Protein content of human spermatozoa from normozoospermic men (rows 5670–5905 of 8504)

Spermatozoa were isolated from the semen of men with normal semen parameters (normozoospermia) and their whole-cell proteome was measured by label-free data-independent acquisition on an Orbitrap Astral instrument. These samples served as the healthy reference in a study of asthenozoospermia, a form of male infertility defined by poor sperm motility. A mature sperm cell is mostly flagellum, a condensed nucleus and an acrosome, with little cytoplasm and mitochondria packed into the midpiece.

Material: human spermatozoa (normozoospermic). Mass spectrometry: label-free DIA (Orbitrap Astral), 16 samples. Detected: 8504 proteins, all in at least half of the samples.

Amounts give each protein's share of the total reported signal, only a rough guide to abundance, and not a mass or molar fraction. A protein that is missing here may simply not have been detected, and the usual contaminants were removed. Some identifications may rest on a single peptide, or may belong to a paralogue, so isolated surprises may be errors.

* RPL26L1 Ribosomal protein uL24-like	9.4 ppm
* TMBIM6 Bax inhibitor 1	9.4 ppm
* SRP14 Signal recognition particle 14 kDa protein	9.4 ppm
* RETREG1 Reticulophagy regulator 1	9.4 ppm
* SLFN5 Schlafen family member 5	9.4 ppm
* ITCH E3 ubiquitin-protein ligase Itchy homolog	9.4 ppm
* RAB19 Ras-related protein Rab-19	9.4 ppm
* SLC35C1 GDP-fucose transporter 1	9.4 ppm
* ATG2A Autophagy-related protein 2 homolog A	9.4 ppm
* EDEM3 ER degradation-enhancing alpha-mannosidase-like protein 3	9.4 ppm
* CPEB2 Cytoplasmic polyadenylation element-binding protein 2	9.4 ppm
* SALL3/SALL1 Sal-like protein 3	9.4 ppm
* TM2D3 TM2 domain-containing protein 3	9.4 ppm
* TLR2 Toll-like receptor 2	9.3 ppm
* FBLN7 Fibulin-7	9.3 ppm
* SLC35A1 CMP-sialic acid transporter	9.3 ppm
* DEGS1 Sphingolipid delta(4)-desaturase DES1	9.3 ppm
* ANKRD16 Ankyrin repeat domain-containing protein 16	9.3 ppm
* BPI Bactericidal permeability-increasing protein	9.3 ppm
* CXorf58 Uncharacterized protein CXorf58	9.3 ppm
* PRKAB2 5'-AMP-activated protein kinase subunit beta-2	9.3 ppm
* C3 Complement C3	9.3 ppm
* EEF2K Eukaryotic elongation factor 2 kinase	9.3 ppm
* ACBD6 Acyl-CoA-binding domain-containing protein 6	9.3 ppm
* SFT2D2 Vesicle transport protein SFT2B	9.3 ppm
* PIK3AP1 Phosphoinositide 3-kinase adapter protein 1	9.3 ppm
* FBLL1 RNA 2'-O-methyltransferase FBLL1	9.3 ppm
* USP46 Ubiquitin carboxyl-terminal hydrolase 46	9.3 ppm
* MRPS2 Small ribosomal subunit protein uS2m	9.3 ppm
* FAM227B Protein FAM227B	9.3 ppm
* LPGAT1 Acyl-CoA:lysophosphatidylglycerol acyltransferase 1	9.3 ppm
* PPP2R3C Serine/threonine-protein phosphatase 2A regulatory subunit B'' subunit gamma	9.3 ppm
* OTULINL Inactive ubiquitin thioesterase OTULINL	9.3 ppm
* DBN1 Drebrin	9.3 ppm
* ATP11A Phospholipid-transporting ATPase IH	9.3 ppm
* RPGR X-linked retinitis pigmentosa GTPase regulator	9.3 ppm
* LSG1 Large subunit GTPase 1 homolog	9.3 ppm
* TTC6 Tetratricopeptide repeat protein 6	9.3 ppm
* ADO 2-aminoethanethiol dioxygenase	9.2 ppm
* RPS6KC1 Ribosomal protein S6 kinase delta-1	9.2 ppm
* MYO9A Unconventional myosin-IXa	9.2 ppm
* CNOT6L CCR4-NOT transcription complex subunit 6-like	9.2 ppm
* SLC35B1 Solute carrier family 35 member B1	9.2 ppm
* PDS5A Sister chromatid cohesion protein PDS5 homolog A	9.2 ppm
* ZC3H15 Zinc finger CCCH domain-containing protein 15	9.2 ppm
* TSPYL5 Testis-specific Y-encoded-like protein 5	9.2 ppm
* TGFBRAP1 Transforming growth factor-beta receptor-associated protein 1	9.2 ppm
* HPS3 BLOC-2 complex member HPS3	9.2 ppm
* RHBDD2 Rhomboid domain-containing protein 2	9.2 ppm
* LMTK2 Serine/threonine-protein kinase LMTK2	9.2 ppm
* ADAMTSL1 ADAMTS-like protein 1	9.2 ppm
* ASAP1 Arf-GAP with SH3 domain, ANK repeat and PH domain-containing protein 1	9.2 ppm
* B3GALT6 Beta-1,3-galactosyltransferase 6	9.2 ppm
* PCSK1N ProSAAS	9.2 ppm
* PPP1R21 Protein phosphatase 1 regulatory subunit 21	9.1 ppm
* A2ML1 Alpha-2-macroglobulin-like protein 1	9.1 ppm
* VIPAS39 Spermatogenesis-defective protein 39 homolog	9.1 ppm
* MBTPS1 Membrane-bound transcription factor site-1 protease	9.1 ppm
* URGCP Up-regulator of cell proliferation	9.1 ppm
* NEBL Nebulette	9.1 ppm
* PCSK4 Proprotein convertase subtilisin/kexin type 4	9.1 ppm
* MED18 Mediator of RNA polymerase II transcription subunit 18	9.1 ppm
* XKR9 XK-related protein 9	9.1 ppm
* TMIGD3 Transmembrane domain-containing protein TMIGD3	9.1 ppm
* EIF5A2 Eukaryotic translation initiation factor 5A-2	9.1 ppm
* PFDN1 Prefoldin subunit 1	9.1 ppm
* DOCK8 Dedicator of cytokinesis protein 8	9.1 ppm
* B3GALNT2 UDP-GalNAc:beta-1,3-N-acetylgalactosaminyltransferase 2	9.1 ppm
* SLC30A9 Proton-coupled zinc antiporter SLC30A9, mitochondrial	9.1 ppm
* PRKAR2B cAMP-dependent protein kinase type II-beta regulatory subunit	9.1 ppm
* TDRD6 Tudor domain-containing protein 6	9.1 ppm
* GSTM4 Glutathione S-transferase Mu 4	9.1 ppm
* TATDN3 Deoxyribonuclease TATDN3	9.1 ppm
* SCRN3 Secernin-3	9 ppm
* AGBL5 Cytosolic carboxypeptidase-like protein 5	9 ppm
* PXMP4 Peroxisomal membrane protein 4	9 ppm
* MID1 E3 ubiquitin-protein ligase Midline-1	9 ppm
* HRAS GTPase HRas	9 ppm
* ATAD3B ATPase family AAA domain-containing protein 3B	9 ppm
* USP25 Ubiquitin carboxyl-terminal hydrolase 25	9 ppm
* XYLB Xylulose kinase	9 ppm
* IQSEC2 IQ motif and SEC7 domain-containing protein 2	9 ppm
* MRGBP MRG/MORF4L-binding protein	9 ppm
* MRPS17 Small ribosomal subunit protein uS17m	9 ppm
* ANAPC1 Anaphase-promoting complex subunit 1	9 ppm
* STARD9 StAR-related lipid transfer protein 9	9 ppm
* ABHD6 Monoacylglycerol lipase ABHD6	9 ppm
* NCAPD2 Condensin complex subunit 1	9 ppm
* LSAMP Limbic system-associated membrane protein	9 ppm
* MICU2 Calcium uptake protein 2, mitochondrial	8.9 ppm
* STARD13 StAR-related lipid transfer protein 13	8.9 ppm
* MAP3K20 Mitogen-activated protein kinase kinase kinase 20	8.9 ppm
* REL Proto-oncogene c-Rel	8.9 ppm
* DENND1B DENN domain-containing protein 1B	8.9 ppm
* SARM1 NAD(+) hydrolase SARM1	8.9 ppm
* PABPN1 Polyadenylate-binding protein 2	8.9 ppm
* VPS45 Vacuolar protein sorting-associated protein 45	8.9 ppm
* LRP2 Low-density lipoprotein receptor-related protein 2	8.9 ppm
* EFCAB12 EF-hand calcium-binding domain-containing protein 12	8.9 ppm
* DHX40 Probable ATP-dependent RNA helicase DHX40	8.9 ppm
* GPX8 Probable glutathione peroxidase 8	8.9 ppm
* TFF3 Trefoil factor 3	8.9 ppm
* RANBP10 Ran-binding protein 10	8.9 ppm
* CHMP4C Charged multivesicular body protein 4c	8.9 ppm
* FERMT3 Fermitin family homolog 3	8.9 ppm
* PARP4 Protein mono-ADP-ribosyltransferase PARP4	8.9 ppm
* STRN4 Striatin-4	8.9 ppm
* RBMY1B RNA-binding motif protein, Y chromosome, family 1 member B	8.9 ppm
* DHX58 ATP-dependent RNA helicase DHX58	8.9 ppm
* SLC9C2 Sodium/hydrogen exchanger 11	8.9 ppm
* GRTP1 Growth hormone-regulated TBC protein 1	8.9 ppm
* DZIP1 Cilium assembly protein DZIP1	8.9 ppm
* LRCH1 Leucine-rich repeat and calponin homology domain-containing protein 1	8.9 ppm
* SF3A3 Splicing factor 3A subunit 3	8.9 ppm
* SLC25A16 Solute carrier family 25 member 16	8.9 ppm
* SUPT5H Transcription elongation factor SPT5	8.9 ppm
* CSTF2 Cleavage stimulation factor subunit 2	8.9 ppm
* CPOX Oxygen-dependent coproporphyrinogen-III oxidase, mitochondrial	8.8 ppm
* GPX7 Glutathione peroxidase 7	8.8 ppm
* TMEM143 Transmembrane protein 143	8.8 ppm
* PIK3CA Phosphatidylinositol 4,5-bisphosphate 3-kinase catalytic subunit alpha isoform	8.8 ppm
* PDCD5 Programmed cell death protein 5	8.8 ppm
* PDLIM1 PDZ and LIM domain protein 1	8.8 ppm
* B9D1 B9 domain-containing protein 1	8.8 ppm
* MOV10 Helicase MOV-10	8.8 ppm
* PTPRB Receptor-type tyrosine-protein phosphatase beta	8.8 ppm
* POLG2 DNA polymerase subunit gamma-2	8.8 ppm
* MKLN1 Muskelin	8.8 ppm
* NEK6 Serine/threonine-protein kinase Nek6	8.8 ppm
* PRKX cAMP-dependent protein kinase catalytic subunit PRKX	8.8 ppm
* VWA5B2 von Willebrand factor A domain-containing protein 5B2	8.8 ppm
* ESRP1 Epithelial splicing regulatory protein 1	8.8 ppm
* TNFSF12 Tumor necrosis factor ligand superfamily member 12	8.8 ppm
* FAM227A Protein FAM227A	8.8 ppm
* SPAG1 Sperm-associated antigen 1	8.8 ppm
* TMED8 Protein TMED8	8.8 ppm
* FPGS Folylpolyglutamate synthase, mitochondrial	8.8 ppm
* TIMM17A Mitochondrial import inner membrane translocase subunit Tim17-A	8.8 ppm
* REEP3 Receptor expression-enhancing protein 3	8.8 ppm
* ATG4A Cysteine protease ATG4A	8.8 ppm
* MDC1 Mediator of DNA damage checkpoint protein 1	8.8 ppm
* TTC4 Tetratricopeptide repeat protein 4	8.8 ppm
* DAPK2 Death-associated protein kinase 2	8.8 ppm
* PPP1R9A Neurabin-1	8.7 ppm
* PPP4R3B Serine/threonine-protein phosphatase 4 regulatory subunit 3B	8.7 ppm
* TSPAN13 Tetraspanin-13	8.7 ppm
* NBL1 Neuroblastoma suppressor of tumorigenicity 1	8.7 ppm
* ORMDL3 ORM1-like protein 3	8.7 ppm
* XPO6 Exportin-6	8.7 ppm
* CCDC78 Coiled-coil domain-containing protein 78	8.7 ppm
* UNC93B1 Protein unc-93 homolog B1	8.7 ppm
* BTBD1 BTB/POZ domain-containing protein 1	8.7 ppm
* PCSK5 Proprotein convertase subtilisin/kexin type 5	8.7 ppm
* TMEM69 Transmembrane protein 69	8.7 ppm
* KLHL14 Kelch-like protein 14	8.7 ppm
* CGN Cingulin	8.7 ppm
* CASTOR1 Cytosolic arginine sensor for mTORC1 subunit 1	8.7 ppm
* PARP14 Protein mono-ADP-ribosyltransferase PARP14	8.7 ppm
* THBS2 Thrombospondin-2	8.7 ppm
* CTSS Cathepsin S	8.7 ppm
* SERPINA3 Alpha-1-antichymotrypsin	8.7 ppm
* FREM1 FRAS1-related extracellular matrix protein 1	8.7 ppm
* TNNC1 Troponin C, slow skeletal and cardiac muscles	8.7 ppm
* CCDC182 Coiled-coil domain-containing protein 182	8.7 ppm
* PNP Purine nucleoside phosphorylase	8.7 ppm
* LCN15 Lipocalin-15	8.7 ppm
* CDKL3 Cyclin-dependent kinase-like 3	8.7 ppm
* PEX14 Peroxisomal membrane protein PEX14	8.7 ppm
* PERP p53 apoptosis effector related to PMP-22	8.7 ppm
* PIR Pirin	8.7 ppm
* SELENOS Selenoprotein S	8.6 ppm
* HIGD2A HIG1 domain family member 2A, mitochondrial	8.6 ppm
* UCK2 Uridine-cytidine kinase 2	8.6 ppm
* NEURL4 Neuralized-like protein 4	8.6 ppm
* ZNG1A Zinc-regulated GTPase metalloprotein activator 1A	8.6 ppm
* HRG Histidine-rich glycoprotein	8.6 ppm
* RPA2 Replication protein A 32 kDa subunit	8.6 ppm
* VSTM2L V-set and transmembrane domain-containing protein 2-like protein	8.6 ppm
* MGMT Methylated-DNA--protein-cysteine methyltransferase	8.6 ppm
* PEX7 Peroxisomal targeting signal 2 receptor	8.6 ppm
* PMM1 Phosphomannomutase 1	8.6 ppm
* EFS Embryonal Fyn-associated substrate	8.6 ppm
* SPAG11A Sperm-associated antigen 11A	8.6 ppm
* SLC2A1 Solute carrier family 2, facilitated glucose transporter member 1	8.6 ppm
* PICALM Phosphatidylinositol-binding clathrin assembly protein	8.6 ppm
* SRP9 Signal recognition particle 9 kDa protein	8.6 ppm
* DYM Dymeclin	8.6 ppm
* GNAZ Guanine nucleotide-binding protein G(z) subunit alpha	8.6 ppm
* RNLS Renalase	8.6 ppm
* SOS2 Son of sevenless homolog 2	8.6 ppm
* CEP72 Centrosomal protein of 72 kDa	8.6 ppm
* H1-3 Histone H1.3	8.6 ppm
* SLCO2A1 Solute carrier organic anion transporter family member 2A1	8.6 ppm
* SORL1 Sortilin-related receptor	8.6 ppm
* PITPNM1 Membrane-associated phosphatidylinositol transfer protein 1	8.6 ppm
* MRPS34 Small ribosomal subunit protein mS34	8.6 ppm
* PIP5K1B Phosphatidylinositol 4-phosphate 5-kinase type-1 beta	8.6 ppm
* LENG9 Leukocyte receptor cluster member 9	8.6 ppm
* PLEKHA1 Pleckstrin homology domain-containing family A member 1	8.6 ppm
* SLC50A1 Sugar transporter SWEET1	8.5 ppm
* MYO18B Unconventional myosin-XVIIIb	8.5 ppm
* GTF3C6 General transcription factor 3C polypeptide 6	8.5 ppm
* FANCD2OS FANCD2 opposite strand protein	8.5 ppm
* IL1RAP Interleukin-1 receptor accessory protein	8.5 ppm
* GPN3 GPN-loop GTPase 3	8.5 ppm
* ADISSP Adipose-secreted signaling protein	8.5 ppm
* USP16 Ubiquitin carboxyl-terminal hydrolase 16	8.5 ppm
* EIF2D Eukaryotic translation initiation factor 2D	8.5 ppm
* MAP2K7 Dual specificity mitogen-activated protein kinase kinase 7	8.5 ppm
* SCEL Sciellin	8.5 ppm
* SLMAP Sarcolemmal membrane-associated protein	8.5 ppm
* RANBP2 E3 SUMO-protein ligase RanBP2	8.5 ppm
* IRAK1 Interleukin-1 receptor-associated kinase 1	8.5 ppm
* SRSF9 Serine/arginine-rich splicing factor 9	8.5 ppm
* SLC26A6 Solute carrier family 26 member 6	8.5 ppm
* MICU1 Calcium uptake protein 1, mitochondrial	8.5 ppm
* B4GAT1 Beta-1,4-glucuronyltransferase 1	8.5 ppm
* COMMD10 COMM domain-containing protein 10	8.5 ppm
* TMEM192 Transmembrane protein 192	8.5 ppm
* STING1 Stimulator of interferon genes protein	8.5 ppm
* AFF4 AF4/FMR2 family member 4	8.4 ppm
* POLD2 DNA polymerase delta subunit 2	8.4 ppm
* MARCHF8 E3 ubiquitin-protein ligase MARCHF8	8.4 ppm
* SGK3 Serine/threonine-protein kinase Sgk3	8.4 ppm
* SNX12 Sorting nexin-12	8.4 ppm
* FBLN5 Fibulin-5	8.4 ppm
* PKP1 Plakophilin-1	8.4 ppm
* TGM4 Protein-glutamine gamma-glutamyltransferase 4	8.4 ppm
* FLCN Folliculin	8.4 ppm
* TRAPPC6B Trafficking protein particle complex subunit 6B	8.4 ppm
* R3HCC1 R3H and coiled-coil domain-containing protein 1	8.4 ppm
* AGO2 Protein argonaute-2	8.4 ppm
* TMEM106B Transmembrane protein 106B	8.4 ppm
* MMADHC Cobalamin trafficking protein CblD	8.4 ppm
* C1R Complement C1r subcomponent	8.4 ppm
* WDR48 WD repeat-containing protein 48	8.4 ppm